# Macaca fascicularis Transitional endoplasmic reticulum ATPase (VCP)

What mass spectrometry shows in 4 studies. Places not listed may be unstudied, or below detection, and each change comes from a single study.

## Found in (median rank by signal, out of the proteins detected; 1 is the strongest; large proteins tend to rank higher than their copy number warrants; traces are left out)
  spinal cord  no. 110 of 5200 (1 study)
  cerebral cortex  no. 130 of 5300 (1 study)
  sperm  no. 140 of 1500 (1 study)
  liver  no. 340 of 4300 (1 study)

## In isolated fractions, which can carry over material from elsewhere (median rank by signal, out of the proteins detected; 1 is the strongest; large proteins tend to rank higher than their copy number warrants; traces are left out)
  cerebral cortex, synaptosomes  no. 130 of 7900 (1 study)